**MSL3 MSL complex subunit 3 in Homo sapiens**

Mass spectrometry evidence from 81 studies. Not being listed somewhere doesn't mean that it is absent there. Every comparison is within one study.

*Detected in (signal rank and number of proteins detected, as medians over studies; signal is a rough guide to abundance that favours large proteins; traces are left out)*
• LP-1 cells; #3300 of 8100 (1 study)
• D283 Med cells; #3700 of 9600 (1 study)
• Ramos cells; #2600 of 4600 (2 studies, 680 to 4500)
• LM2 cells; #3400 of 7400 (1 study)
• blood neutrophils; #2600 of 4000 (1 study)
• neutrophils; #2900 of 5000 (1 study)
• MDA-MB-231-LM2 cells; #3100 of 5600 (1 study)
• HEK293 cells; #4100 of 8800 (6 studies, 3500 to 4900)
• OPM-2 cells; #4100 of 8100 (1 study)
• HT-29 cells; #4500 of 9400 (2 studies, 2200 to 6800)
• U2OS cells; #4100 of 7800 (2 studies, 2800 to 5400)
• SUM159PT cells; #3500 of 5600 (1 study)
• CD4+CCR6+ T cells; #3300 of 5000 (1 study)
• T-ALL cells; #4100 of 7500 (1 study)
• SK-BR-3 cells; #3600 of 5600 (1 study)
• T47D cells; #3600 of 5600 (1 study)
• Merkel cell carcinoma xenograft tumor (Homo sapiens with Mus musculus); #5100 of 11000 (1 study)
• ovarian tumor; #4600 of 8900 (1 study)
• MCF10A cells; #3800 of 5600 (1 study)
• A375 cells; #4100 of 6200 (1 study)
• iPSC-derived neural cells; #4700 of 8300 (1 study)
• Calu-3 cells; #4400 of 7400 (1 study)
• BT-474 cells; #4600 of 7700 (2 studies, 2700 to 6500)
• iPSC-derived neuronal cells; #4600 of 7600 (1 study)
• thoracic aorta; #4400 of 6800 (1 study)
• Flp-In T-REx 293 cells; #4900 of 8300 (1 study)
• MDA-MB-468 cells; #5000 of 8200 (2 studies, 3700 to 6300)
• IMR-90 cells; #4800 of 7500 (1 study)
• SH-SY5Y cells; #5000 of 8200 (2 studies, 4800 to 5200)
• MEL202 R625G-DEG cells; #4900 of 7900 (1 study)
• Jurkat cells; #5100 of 8100 (2 studies, 4900 to 5300)
• Calu-3 cells (Homo sapiens with Severe acute respiratory syndrome coronavirus 2); #5000 of 7400 (2 studies, 4900 to 5100)
• 293T cells; #5100 of 7600 (1 study)
• HEK293T cells; #5400 of 8500 (3 studies, 4600 to 6200)
• THP-1 cells; #4900 of 7100 (1 study)
• 293T cells (Homo sapiens with Severe acute respiratory syndrome coronavirus 2); #5100 of 7600 (1 study)
• MCF-7 cells; #5300 of 7800 (1 study)
• JJN-3 cells; #5500 of 8400 (1 study)
• iPSC-derived cardiomyocytes; #6300 of 11000 (1 study)
• 1321N1 cells; #6300 of 11000 (1 study)
• CD4+ T cells; #5300 of 7700 (1 study)
• MM.1S cells; #5600 of 8300 (1 study)
• HMy2.C1R cells; #5400 of 7700 (1 study)
• leukemic stem/progenitor cells; #5400 of 7800 (1 study)
• embryoid bodies; #5900 of 9000 (1 study)
• mobilized peripheral blood CD34+ cells; #5800 of 8300 (1 study)
• prostate cancer cells; #6400 of 9600 (1 study)
• embryonic stem cells; #6300 of 9000 (1 study)
• NCI-H660 cells; #6600 of 9500 (1 study)
• Huh7 cells; #7100 of 10000 (2 studies, 6700 to 7500)

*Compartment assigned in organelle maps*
• high-density nucleosol, including ribosome; HCC827 cells, MCF7 cells, NCI-H322 cells, U251 cells
• nucleus; NCI-H1975 cells, NCI-H2009 cells, NCI-H727 cells, HEK293 cells

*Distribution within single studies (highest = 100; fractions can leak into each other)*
• fractions of neural stem cells: nucleus 100, whole 20, cytosol 8

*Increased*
• human HEK293T cells | chronic heat stress 39 °C for 1 day vs 37 °C, wild type | 2.3x (n=3)
• human HEK293T cells | chronic heat stress 39 °C for 4 days vs 37 °C, wild type | 1.7x (n=3)
• human HEK293T cells | chronic heat stress 39 °C for 1 day vs 37 °C, Hsp90β knockout | 1.6x (n=3)
• human HEK293T cells | chronic heat stress 39 °C for 4 days vs 37 °C, Hsp90β knockout | 1.5x (n=3)
• human IMR90 lung fibroblasts | 8 uM Bortezomib (4 h) vs untreated, proliferative cells | 1.6x (n=4)
• human KOLF2.1J iPSCs differentiated into neurons in culture | day 3 of neuronal differentiation vs undifferentiated iPSCs | 1.7x (n=5)
• human KOLF2.1J iPSCs differentiated into neurons in culture | day 7 of neuronal differentiation vs undifferentiated iPSCs | 2.2x (n=5)
• human KOLF2.1J iPSCs differentiated into neurons in culture | day 10 of neuronal differentiation vs undifferentiated iPSCs | 1.6x (n=5)
• human KOLF2.1J iPSCs differentiated into neurons in culture | day 14 of neuronal differentiation vs undifferentiated iPSCs | 1.6x (n=5)
• human KOLF2.1J iPSCs differentiated into neurons in culture | day 28 of neuronal differentiation vs undifferentiated iPSCs | 1.8x (n=5)
• soluble nuclear fraction of human MB135 myoblasts with inducible PABPN1 Ala16 | doxycycline-induced expanded PABPN1 (Ala16) vs vehicle | 3.1x (n=3)
• human pancreatic ductal adenocarcinoma cells | sotorasib (3 days) vs DMSO | 2.2x (n=3)
• human pancreatic ductal adenocarcinoma cells | sotorasib (5 days) vs DMSO | 2.6x (n=3)
• human pancreatic ductal adenocarcinoma cells | JWJ-01-306 (5 days) vs DMSO | 1.7x (n=3)
• human PaTu-8988T pancreatic cancer cells | 5 uM brequinar (24 h) vs DMSO | 1.3x (n=3)

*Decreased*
• FACS-sorted erythroid cells from in vitro differentiation of human CD34+ hematopoietic stem and progenitor cells | polychromatophilic stage vs late basophilic stage | 2.8x (n=4)
• human HEK293 cells | BI03058451 (1 µM, 24 h) vs DMSO | 1.3x (n=3)
• human HEK293 cells | cycloheximide (100 µg/ml, 24 h) vs DMSO | 1.4x (n=3)
• human HEK293 cells | CC-885 (1 µM, 24 h) vs DMSO | 1.4x (n=3)
• human Huh7 cells | 10 µM DUBTAC A1 (48 h) vs DMSO | 1.6x (n=3)
• NP-40-insoluble fraction of human IMR90 lung fibroblasts | replicative senescent vs proliferative, both ATP-supplemented | 1.6x (n=4)
• proliferative early-passage human IMR90 lung fibroblasts | hydrogen peroxide (2 h, lysed 24 h later) vs untreated | 1.6x (n=3)
• human IMR90 lung fibroblasts | replicative senescence vs proliferative cells | 1.6x (n=4)
• human MDA-MB-231 breast cancer cells | palbociclib (7 days) vs DMSO, in serum-containing medium | 1.6x (n=2)
• human MDA-MB-231 breast cancer cells | palbociclib (7 days) vs DMSO, serum-free medium for the last 24 h | 1.5x (n=3)
• human PANC-1 pancreatic cancer cells | RMC-7977 (168 h) vs DMSO | 2.2x (n=3)
• human pancreatic ductal adenocarcinoma cells | JWJ-01-306 (3 days) vs DMSO | 3.1x (n=3)

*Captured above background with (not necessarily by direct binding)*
• streptavidin pull-downs of biotinylated proteins from human HEK293 (Flp-In T-REx) cells expressing PSMA4-miniTurbo vs streptavidin pull-downs of biotinylated proteins from human HEK293 (Flp-In T-REx) cells expressing miniTurbo alone | PSMA4-miniTurbo pull-down vs miniTurbo-only control pull-down, both untreated | 4.6x (n=4)
• anti-HA pull-downs from human HEK293F cells transfected with MOF constructs | MOF WT pull-down vs empty vector | quantified only in MOF WT (n=3)
• anti-HA pull-downs from human HEK293F cells transfected with MOF constructs | MOF 3KR pull-down vs empty vector | quantified only in MOF 3KR (n=3)
• human NCI-H69 small cell lung cancer cells | EZH2 ProtA-TurboID vs IgG control, after DMSO | 2.7x (n=3)
• anti-FLAG pull-downs from human THP1 cells | FLAG-KAT8 pull-down vs parental cells without tag | 38x (n=4)
• streptavidin pull-downs from human U2OS Flp-In T-REx cells expressing TurboID fusions, induced with tetracycline for 24 h | TurboID-Δ133p53β pull-down vs TurboID alone | quantified only in Δ133p53β (n=3)

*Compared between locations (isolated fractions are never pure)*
• Homo sapiens CD4+ T cells | nucleus vs cytosol, resting cells | 6x higher (n=3)
• human neural stem cells | nucleus vs whole cell input | 4.7x higher (n=4)
• human neural stem cells | nucleus vs cytosol | 12x higher (n=4)

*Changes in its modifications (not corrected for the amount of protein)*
• S309 phosphorylation (Q8N5Y2): human PANC-1 pancreatic carcinoma cells | vvDD-IL2 vaccinia virus infection vs mock | 1.4x higher (n=4)
• S364 phosphorylation (Q8N5Y2): human pancreatic ductal adenocarcinoma cells | copanlisib (24 h) vs vehicle control (24 h) | 2.1x lower (n=3)
• S367 phosphorylation (Q8N5Y2): human BL-2 Burkitt lymphoma cells | 30 min anti-IgM stimulation vs unstimulated, both with DMSO solvent | 1.8x lower (n=2)
• S367 phosphorylation (Q8N5Y2): human DLD-1 cells | 10% serum (10 min) vs untreated | 2.2x lower (n=4)
• S367 phosphorylation (Q8N5Y2): FACS-sorted erythroid cells from in vitro differentiation of human CD34+ hematopoietic stem and progenitor cells | orthochromatic stage vs polychromatophilic stage | 5.3x lower (n=4)
• S367 phosphorylation (Q8N5Y2): human NCI-H358 lung cancer cells | MRTX1257 (24 h) vs DMSO | 1.9x lower (n=4)
• S367 phosphorylation (Q8N5Y2): human RPE-1 retinal pigment epithelial cells | DYRK1A(WT)-SFB overexpression vs parental | 1.4x lower (n=4)
• S367 phosphorylation (Q8N5Y2): human U251 glioblastoma cells | 10 µM ALGERNON (72 h) vs untreated | 1.7x higher (n=4)
• S396 phosphorylation (Q8N5Y2): human BL-2 Burkitt lymphoma cells | 30 min anti-IgM stimulation vs unstimulated, both with DMSO solvent | 1.4x lower (n=2)
• S400 phosphorylation (Q8N5Y2): human cardiac myocytes (HCM) in culture | 10% serum (10 min) vs untreated | 3x lower (n=4)
• S400 phosphorylation (Q8N5Y2): human DLD-1 cells | 10% serum (10 min) vs untreated | 1.5x lower (n=4)
• S400 phosphorylation (Q8N5Y2): human HaCaT cells | 10% serum (10 min) vs untreated | 1.7x lower (n=4)
• S400 phosphorylation (Q8N5Y2): human foreskin fibroblast HFF-1 cells | monkeypox virus infection (24 h) vs mock | 1.6x higher (n=5)
• S400 phosphorylation (Q8N5Y2): human Jurkat T cells | activation for 6 h vs unstimulated | 2.6x lower (n=3)
• S400 phosphorylation (Q8N5Y2): human ML-1 cells | 10% serum (10 min) vs untreated | 1.9x lower (n=4)
• S400 phosphorylation (Q8N5Y2): human retinal pigment epithelial cells | USP7 inhibitor (4 h) vs untreated | 1.3x higher (n=2)
• S400 phosphorylation (Q8N5Y2): human RPE-1 retinal pigment epithelial cells | DYRK1A(WT)-SFB overexpression vs parental | 1.4x higher (n=4)
• S400 phosphorylation (Q8N5Y2): human RPE-1 retinal pigment epithelial cells | kinase-dead DYRK1A(K188R)-SFB vs wild-type DYRK1A-SFB overexpression | 1.6x lower (n=4)
• S400 phosphorylation (Q8N5Y2): human skin-derived mast cells cultured from skin | SCF (8 min) vs untreated | 1.7x lower (n=3)
• S400 phosphorylation (Q8N5Y2): human skin-derived mast cells cultured from foreskin tissue | SCF (8 min) vs untreated | 1.7x lower (n=3)
• S400 phosphorylation (Q8N5Y2): human pluripotent stem cells differentiating into cerebral organoids | 4 days vs 0 min of differentiation | 1.4x higher (n=4)
• S400 phosphorylation (Q8N5Y2): human pluripotent stem cells differentiating into cerebral organoids | 8 days vs 0 min of differentiation | 1.5x higher (n=4)
• T392 phosphorylation (Q8N5Y2): human PANC-1 pancreatic carcinoma cells | vvDD-IL2 vaccinia virus infection vs mock | 1.8x higher (n=4)
• T405 phosphorylation (Q8N5Y2): human HaCaT cells | 10% serum (10 min) vs untreated | 2x higher (n=4)
• T405 phosphorylation (Q8N5Y2): human foreskin fibroblast HFF-1 cells | monkeypox virus infection (24 h) vs mock | 1.6x higher (n=5)